== Total proteome of cultured mouse embryonic fibroblasts (1 to 248 of 4967) ==

Mouse embryonic fibroblasts grown to about 80% confluency were lysed in a buffer containing NBF-Cl, a reagent that caps free thiols and persulfides, as the first step of a workflow for mapping protein persulfidation. A portion of each lysate was set aside before any enrichment, digested with trypsin and split by high-pH reversed-phase fractionation to give a whole-cell protein inventory. Persulfidation is a cysteine modification (Cys–SSH) thought to carry hydrogen sulfide signalling, and the wider study focuses on zinc finger proteins as its targets.

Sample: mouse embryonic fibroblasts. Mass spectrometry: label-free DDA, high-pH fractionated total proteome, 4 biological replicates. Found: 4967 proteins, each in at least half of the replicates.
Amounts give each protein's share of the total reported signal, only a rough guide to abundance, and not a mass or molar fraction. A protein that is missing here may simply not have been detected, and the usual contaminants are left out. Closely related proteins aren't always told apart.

Rank	Gene name	Accession	Protein name	Amount (%)
1	H4c1	P62806	Histone H4	6.4
2	Ubc	P0CG50	Polyubiquitin-C	1.7
3	Gapdh	P16858	Glyceraldehyde-3-phosphate dehydrogenase	1.6
4	Eef1a1	P10126	Elongation factor 1-alpha 1	1.5
5	Vim	P20152	Vimentin	1.4
6	H3c1	P68433	Histone H3.1	1.3
7	Eno1	P17182	Alpha-enolase	1.3
8	Hspa8	P63017	Heat shock cognate 71 kDa protein	1.1
9	Hsp90ab1	P11499	Heat shock protein HSP 90-beta	1.1
10	Pkm	P52480	Pyruvate kinase PKM	0.88
11	Ppia	P17742	Peptidyl-prolyl cis-trans isomerase A	0.78
12	Pfn1	P62962	Profilin-1	0.71
13	Tubb5	P99024	Tubulin beta-5 chain	0.67
14	Cfl1	P18760	Cofilin-1	0.6
15	Lgals1	P16045	Galectin-1	0.6
16	Serpinh1	P19324	Serpin H1	0.59
17	Myh9	Q8VDD5	Myosin-9	0.52
18	Rps3	P62908	Small ribosomal subunit protein uS3	0.48
19	Rpsa	P14206	Small ribosomal subunit protein uS2	0.46
20	Rps12	P63323	Small ribosomal subunit protein eS12	0.46
21	Eef2	P58252	Elongation factor 2	0.45
22	Hspa5	P20029	Endoplasmic reticulum chaperone BiP	0.45
23	Tagln	P37804	Transgelin	0.43
24	Anxa5	P48036	Annexin A5	0.42
25	Anxa2	P07356	Annexin A2	0.42
26	Atp5f1b	P56480	ATP synthase F(1) complex catalytic subunit beta, mitochondrial	0.42
27	Rps14	P62264	Small ribosomal subunit protein uS11	0.4
28	H1-4	P43274	Histone H1.4	0.38
29	Npm1	Q61937	Nucleophosmin	0.38
30	Pgk1	P09411	Phosphoglycerate kinase 1	0.37
31	Ncl	P09405	Nucleolin	0.37
32	Hnrnpa2b1	O88569	Heterogeneous nuclear ribonucleoproteins A2/B1	0.37
33	Hsp90b1	P08113	Endoplasmin	0.37
34	Rps10	P63325	Small ribosomal subunit protein eS10	0.36
35	Arhgdia	Q99PT1	Rho GDP-dissociation inhibitor 1	0.36
36	H1-5	P43276	Histone H1.5	0.34
37	Ywhae	P62259	14-3-3 protein epsilon	0.33
38	Hspd1	P63038	60 kDa heat shock protein, mitochondrial	0.33
39	Lmna	P48678	Prelamin-A/C	0.33
40	Hsp90aa1	P07901	Heat shock protein HSP 90-alpha	0.32
41	Msn	P26041	Moesin	0.32
42	Prdx1	P35700	Peroxiredoxin-1	0.32
43	Rps3a	P97351	Small ribosomal subunit protein eS1	0.31
44	Hnrnpa1	P49312	Heterogeneous nuclear ribonucleoprotein A1	0.31
45	Flna	Q8BTM8	Filamin-A	0.3
46	Rpl7a	P12970	Large ribosomal subunit protein eL8	0.3
47	Ywhaz	P63101	14-3-3 protein zeta/delta	0.3
48	Pdia3	P27773	Protein disulfide-isomerase A3	0.3
49	Rpl13	P47963	Large ribosomal subunit protein eL13	0.29
50	Hnrnpk	P61979	Heterogeneous nuclear ribonucleoprotein K	0.29
51	P4hb	P09103	Protein disulfide-isomerase	0.28
52	Rps8	P62242	Small ribosomal subunit protein eS8	0.28
53	Rpl18	P35980	Large ribosomal subunit protein eL18	0.28
54	Vcp	Q01853	Transitional endoplasmic reticulum ATPase	0.28
55	H1-1	P43275	Histone H1.1	0.27
56	Rack1	P68040	Small ribosomal subunit protein RACK1	0.27
57	Aldoa	P05064	Fructose-bisphosphate aldolase A	0.27
58	Atp5f1a	Q03265	ATP synthase F(1) complex subunit alpha, mitochondrial	0.27
59	Tkt	P40142	Transketolase	0.27
60	Rpl23a	P62751	Large ribosomal subunit protein uL23	0.26
61	Rps20	P60867	Small ribosomal subunit protein uS10	0.26
62	Rps4x	P62702	Small ribosomal subunit protein eS4	0.26
63	Anxa1	P10107	Annexin A1	0.26
64	Vcl	Q64727	Vinculin	0.25
65	Mdh2	P08249	Malate dehydrogenase, mitochondrial	0.25
66	Rpl7	P14148	Large ribosomal subunit protein uL30	0.24
67	Rplp0	P14869	Large ribosomal subunit protein uL10	0.24
68	Rpl4	Q9D8E6	Large ribosomal subunit protein uL4	0.24
69	Hnrnpu	Q8VEK3	Heterogeneous nuclear ribonucleoprotein U	0.24
70	Tagln2	Q9WVA4	Transgelin-2	0.23
71	Flnb	Q80X90	Filamin-B	0.23
72	Eif4a1	P60843	Eukaryotic initiation factor 4A-I	0.23
73	Rpl13a	P19253	Large ribosomal subunit protein uL13	0.23
74	Rpl6	P47911	Large ribosomal subunit protein eL6	0.23
75	H1-3	P43277	Histone H1.3	0.22
76	Hnrnpm	Q9D0E1	Heterogeneous nuclear ribonucleoprotein M	0.22
77	Hnrnpa3	Q8BG05	Heterogeneous nuclear ribonucleoprotein A3	0.22
78	Eef1g	Q9D8N0	Elongation factor 1-gamma	0.22
79	Actn1	Q7TPR4	Alpha-actinin-1	0.22
80	Rps9	Q6ZWN5	Small ribosomal subunit protein uS4	0.22
81	Ptbp1	P17225	Polypyrimidine tract-binding protein 1	0.21
82	Phgdh	Q61753	D-3-phosphoglycerate dehydrogenase	0.21
83	Rps6	P62754	Small ribosomal subunit protein eS6	0.21
84	Naca	P70670	Nascent polypeptide-associated complex subunit alpha, muscle-specific form	0.21
85	Rps28	P62858	Small ribosomal subunit protein eS28	0.21
86	Rpl10a	P53026	Large ribosomal subunit protein uL1	0.2
87	Col1a1	P11087	Collagen alpha-1(I) chain	0.2
88	Ldha	P06151	L-lactate dehydrogenase A chain	0.19
89	Eef1d	P57776	Elongation factor 1-delta	0.19
90	Rps18	P62270	Small ribosomal subunit protein uS13	0.19
91	Slc25a5	P51881	ADP/ATP translocase 2	0.19
92	Pgam1	Q9DBJ1	Phosphoglycerate mutase 1	0.19
93	Hspa9	P38647	Stress-70 protein, mitochondrial	0.19
94	Cct2	P80314	T-complex protein 1 subunit beta	0.19
95	Rpl27a	P14115	Large ribosomal subunit protein uL15	0.19
96	Hnrnpab	Q99020	Heterogeneous nuclear ribonucleoprotein A/B	0.18
97	Btf3	Q64152	Transcription factor BTF3	0.18
98	Uba1	Q02053	Ubiquitin-like modifier-activating enzyme 1	0.18
99	Serbp1	Q9CY58	SERPINE1 mRNA-binding protein 1	0.18
100	Cyb5r3	Q9DCN2	NADH-cytochrome b5 reductase 3	0.18
101	Nme1	P15532	Nucleoside diphosphate kinase A	0.18
102	Rpl3	P27659	Large ribosomal subunit protein uL3	0.18
103	Cct4	P80315	T-complex protein 1 subunit delta	0.18
104	Tubb6	Q922F4	Tubulin beta-6 chain	0.17
105	Rps21	Q9CQR2	Small ribosomal subunit protein eS21	0.17
106	Kpnb1	P70168	Importin subunit beta-1	0.17
107	Eif5a	P63242	Eukaryotic translation initiation factor 5A-1	0.17
108	Fn1	P11276	Fibronectin	0.17
109	Txn	P10639	Thioredoxin	0.17
110	Psmb7	P70195	Proteasome subunit beta type-7	0.17
111	Hspe1	Q64433	10 kDa heat shock protein, mitochondrial	0.17
112	Rpl23	P62830	Large ribosomal subunit protein uL14	0.17
113	Cct8	P42932	T-complex protein 1 subunit theta	0.16
114	Tpi1	P17751	Triosephosphate isomerase	0.16
115	Rps17	P63276	Small ribosomal subunit protein eS17	0.16
116	Rpl31	P62900	Large ribosomal subunit protein eL31	0.16
117	H1-2	P15864	Histone H1.2	0.16
118	Rps24	P62849	Small ribosomal subunit protein eS24	0.16
119	Plec	Q9QXS1	Plectin	0.16
120	Pabpc1	P29341	Polyadenylate-binding protein 1	0.16
121	Rtn4	Q99P72	Reticulon-4	0.16
122	Nono	Q99K48	Non-POU domain-containing octamer-binding protein	0.15
123	Pa2g4	P50580	Proliferation-associated protein 2G4	0.15
124	Stip1	Q60864	Stress-induced-phosphoprotein 1	0.15
125	Cct3	P80318	T-complex protein 1 subunit gamma	0.15
126	Nedd4	P46935	E3 ubiquitin-protein ligase NEDD4	0.15
127	Pdia6	Q922R8	Protein disulfide-isomerase A6	0.15
128	Rps25	P62852	Small ribosomal subunit protein eS25	0.15
129	Pebp1	P70296	Phosphatidylethanolamine-binding protein 1	0.15
130	Rpl27	P61358	Large ribosomal subunit protein eL27	0.15
131	Tcp1	P11983	T-complex protein 1 subunit alpha	0.15
132	Rps7	P62082	Small ribosomal subunit protein eS7	0.15
133	Tpt1	P63028	Translationally-controlled tumor protein	0.15
134	Actn4	P57780	Alpha-actinin-4	0.15
135	Canx	P35564	Calnexin	0.15
136	Eef1b	O70251	Elongation factor 1-beta	0.15
137	Cse1l	Q9ERK4	Exportin-2	0.14
138	Tpm4	Q6IRU2	Tropomyosin alpha-4 chain	0.14
139	Rpl10	Q6ZWV3	Large ribosomal subunit protein uL16	0.14
140	Srsf1	Q6PDM2	Serine/arginine-rich splicing factor 1	0.14
141	Rps13	P62301	Small ribosomal subunit protein uS15	0.14
142	Cct5	P80316	T-complex protein 1 subunit epsilon	0.14
143	Col12a1	Q60847	Collagen alpha-1(XII) chain	0.14
144	Hnrnpc	Q9Z204	Heterogeneous nuclear ribonucleoproteins C1/C2	0.14
145	Anxa3	O35639	Annexin A3	0.14
146	Hnrnpf	Q9Z2X1	Heterogeneous nuclear ribonucleoprotein F	0.14
147	Iqgap1	Q9JKF1	Ras GTPase-activating-like protein IQGAP1	0.14
148	Esd	Q9R0P3	S-formylglutathione hydrolase	0.14
149	Dstn	Q9R0P5	Destrin	0.14
150	Cltc	Q68FD5	Clathrin heavy chain 1	0.14
151	Dpysl2	O08553	Dihydropyrimidinase-related protein 2	0.14
152	Set	Q9EQU5	Protein SET	0.14
153	Rpl22	P67984	Large ribosomal subunit protein eL22	0.14
154	Pcna	P17918	Proliferating cell nuclear antigen	0.13
155	Rpl8	P62918	Large ribosomal subunit protein uL2	0.13
156	Rbm3	O89086	RNA-binding protein 3	0.13
157	Ywhag	P61982	14-3-3 protein gamma	0.13
158	Tln1	P26039	Talin-1	0.13
159	Rps15a	P62245	Small ribosomal subunit protein uS8	0.13
160	Gtf2i	Q9ESZ8	General transcription factor II-I	0.13
161	Rps26	P62855	Small ribosomal subunit protein eS26	0.13
162	Rpl9	P51410	Large ribosomal subunit protein uL6	0.13
163	Rps2	P25444	Small ribosomal subunit protein uS5	0.13
164	Shmt2	Q9CZN7	Serine hydroxymethyltransferase, mitochondrial	0.12
165	Nap1l1	P28656	Nucleosome assembly protein 1-like 1	0.12
166	Ddx5	Q61656	Probable ATP-dependent RNA helicase DDX5	0.12
167	Myl12b	Q3THE2	Myosin regulatory light chain 12B	0.12
168	Cct7	P80313	T-complex protein 1 subunit eta	0.12
169	Slc25a3	Q8VEM8	Solute carrier family 25 member 3	0.12
170	Cap1	P40124	Adenylyl cyclase-associated protein 1	0.11
171	Clic1	Q9Z1Q5	Chloride intracellular channel protein 1	0.11
172	Flnc	Q8VHX6	Filamin-C	0.11
173	Rpl17	Q9CPR4	Large ribosomal subunit protein uL22	0.11
174	Rpl14	Q9CR57	Large ribosomal subunit protein eL14	0.11
175	Ppib	P24369	Peptidyl-prolyl cis-trans isomerase B	0.11
176	Anxa6	P14824	Annexin A6	0.11
177	Ran	P62827	GTP-binding nuclear protein Ran	0.11
178	Calr	P14211	Calreticulin	0.11
179	Cct6a	P80317	T-complex protein 1 subunit zeta	0.11
180	Rps19	Q9CZX8	Small ribosomal subunit protein eS19	0.11
181	Rps16	P14131	Small ribosomal subunit protein uS9	0.11
182	Itgb1	P09055	Integrin beta-1	0.11
183	Trim28	Q62318	Transcription intermediary factor 1-beta	0.11
184	Col1a2	Q01149	Collagen alpha-2(I) chain	0.1
185	Got2	P05202	Aspartate aminotransferase, mitochondrial	0.1
186	Rpl12	P35979	Large ribosomal subunit protein uL11	0.1
187	Ddx3x	Q62167	ATP-dependent RNA helicase DDX3X	0.1
188	Vars1	Q9Z1Q9	Valine--tRNA ligase	0.1
189	Rpl11	Q9CXW4	Large ribosomal subunit protein uL5	0.1
190	Atp1a1	Q8VDN2	Sodium/potassium-transporting ATPase subunit alpha-1	0.1
191	Wdr1	O88342	WD repeat-containing protein 1	0.1
192	Atic	Q9CWJ9	Bifunctional purine biosynthesis protein ATIC	0.1
193	Ybx3	Q9JKB3	Y-box-binding protein 3	0.098
194	Hdlbp	Q8VDJ3	Vigilin	0.097
195	Rpl24	Q8BP67	Large ribosomal subunit protein eL24	0.096
196	Ddx21	Q9JIK5	Nucleolar RNA helicase 2	0.096
197	Cnot1	Q6ZQ08	CCR4-NOT transcription complex subunit 1	0.096
198	Prep	Q9QUR6	Prolyl endopeptidase	0.093
199	Ckap4	Q8BMK4	Cytoskeleton-associated protein 4	0.092
200	Syncrip	Q7TMK9	Heterogeneous nuclear ribonucleoprotein Q	0.092
201	Hnrnpd	Q60668	Heterogeneous nuclear ribonucleoprotein D0	0.092
202	Gsn	P13020	Gelsolin	0.091
203	Hnrnph1	O35737	Heterogeneous nuclear ribonucleoprotein H	0.091
204	Fscn1	Q61553	Fascin	0.09
205	Ywhab	Q9CQV8	14-3-3 protein beta/alpha	0.09
206	Psat1	Q99K85	Phosphoserine aminotransferase	0.09
207	Cs	Q9CZU6	Citrate synthase, mitochondrial	0.09
208	Tpm1	P58771	Tropomyosin alpha-1 chain	0.09
209	Hmgb1	P63158	High mobility group protein B1	0.088
210	Rpn2	Q9DBG6	Dolichyl-diphosphooligosaccharide--protein glycosyltransferase subunit 2	0.087
211	Hmgb2	P30681	High mobility group protein B2	0.086
212	Pgd	Q9DCD0	6-phosphogluconate dehydrogenase, decarboxylating	0.086
213	Actr3	Q99JY9	Actin-related protein 3	0.086
214	Eif4g1	Q6NZJ6	Eukaryotic translation initiation factor 4 gamma 1	0.085
215	Gdi2	Q61598	Rab GDP dissociation inhibitor beta	0.085
216	Srm	Q64674	Spermidine synthase	0.084
217	Pcbp2	Q61990	Poly(rC)-binding protein 2	0.084
218	Psmb1	O09061	Proteasome subunit beta type-1	0.084
219	Rars1	Q9D0I9	Arginine--tRNA ligase, cytoplasmic	0.083
220	Nop58	Q6DFW4	Nucleolar protein 58	0.083
221	Lrrc59	Q922Q8	Leucine-rich repeat-containing protein 59	0.083
222	Cdk1	P11440	Cyclin-dependent kinase 1	0.082
223	Hspa4	Q61316	Heat shock 70 kDa protein 4	0.081
224	Sfpq	Q8VIJ6	Splicing factor, proline- and glutamine-rich	0.081
225	Urod	P70697	Uroporphyrinogen decarboxylase	0.08
226	Nme2	Q01768	Nucleoside diphosphate kinase B	0.08
227	Anxa4	P97429	Annexin A4	0.079
228	Phb2	O35129	Prohibitin-2	0.078
229	Snd1	Q78PY7	Staphylococcal nuclease domain-containing protein 1	0.078
230	Ipo5	Q8BKC5	Importin-5	0.078
231	Pdlim1	O70400	PDZ and LIM domain protein 1	0.078
232	Pdia4	P08003	Protein disulfide-isomerase A4	0.077
233	Mybbp1a	Q7TPV4	Myb-binding protein 1A	0.076
234	Fasn	P19096	Fatty acid synthase	0.076
235	Ddx39a	Q8VDW0	ATP-dependent RNA helicase DDX39A	0.076
236	Dnm2	P39054	Dynamin-2	0.076
237	Abracl	Q4KML4	Costars family protein ABRACL	0.075
238	Hyou1	Q9JKR6	Hypoxia up-regulated protein 1	0.074
239	Ahcy	P50247	Adenosylhomocysteinase	0.074
240	Dhx9	O70133	ATP-dependent RNA helicase A	0.074
241	Thbs1	P35441	Thrombospondin-1	0.074
242	Rpl19	P84099	Large ribosomal subunit protein eL19	0.074
243	Txnl1	Q8CDN6	Thioredoxin-like protein 1	0.074
244	Idh3a	Q9D6R2	Isocitrate dehydrogenase [NAD] subunit alpha, mitochondrial	0.074
245	Mcm3	P25206	DNA replication licensing factor MCM3	0.074
246	Ywhah	P68510	14-3-3 protein eta	0.074
247	Caprin1	Q60865	Caprin-1	0.073
248	Cdc37	Q61081	Hsp90 co-chaperone Cdc37	0.073

Alongside histones, glycolytic enzymes, chaperones and ribosomal proteins, the top of the list carries a clear mesenchymal signature: vimentin, the collagen chaperone Serpin H1 (HSP47), galectin-1 and transgelin. Non-muscle myosin-9, filamin-A and moesin point to the actin-rich cytoskeleton typical of fibroblasts in culture. Values are each protein's percentage share of the summed intensity, not absolute amounts.